== Drosophila melanogaster Crk (Adapter molecule Crk) ==

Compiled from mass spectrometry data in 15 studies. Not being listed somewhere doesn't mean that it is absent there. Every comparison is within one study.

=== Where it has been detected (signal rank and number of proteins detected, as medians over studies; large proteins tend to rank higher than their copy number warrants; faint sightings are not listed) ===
embryo  no. 580 of 1600 (1 study)
head  no. 980 of 4600 (4 studies, 420 to 1400)
preblastoderm embryo extract  no. 880 of 2500 (1 study)
prepupa  no. 1700 of 6900 (1 study)
larva  no. 1600 of 5100 (2 studies, 1400 to 1700)
testis  no. 1700 of 5700 (1 study)
whole body  no. 2000 of 4900 (2 studies, 1700 to 2400)
S2R+ cells  no. 2400 of 4200 (1 study)

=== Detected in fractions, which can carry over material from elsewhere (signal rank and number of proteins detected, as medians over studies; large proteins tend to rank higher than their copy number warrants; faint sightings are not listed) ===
brain, mitochondria  no. 500 of 2000 (1 study)
L2-4 cells, cytoplasm  no. 860 of 3300 (1 study)

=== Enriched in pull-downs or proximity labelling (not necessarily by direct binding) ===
immunoprecipitates from synaptosome preparations of adult Drosophila melanogaster heads; anti-BRP immunoprecipitation vs IgG control: 26x (n=4)

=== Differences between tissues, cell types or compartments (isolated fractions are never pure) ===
Drosophila melanogaster; jump muscle vs flight muscle: 1.5x higher (n=2)